## si:ch211-266g18.10 Triadin in Danio rerio

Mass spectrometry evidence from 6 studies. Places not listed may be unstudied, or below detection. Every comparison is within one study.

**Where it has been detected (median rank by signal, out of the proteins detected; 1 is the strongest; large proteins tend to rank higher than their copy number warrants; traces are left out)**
* larval trunk: rank 1300 of 5700 (1 study)
* larva: rank 1100 of 3700 (2 studies, 790 to 1400)
* embryo: rank 1800 of 4600 (2 studies, 690 to 2900)

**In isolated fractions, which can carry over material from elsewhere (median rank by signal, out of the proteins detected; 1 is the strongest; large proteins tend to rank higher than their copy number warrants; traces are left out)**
* skeletal muscle, mitochondria: rank 64 of 1100 (1 study)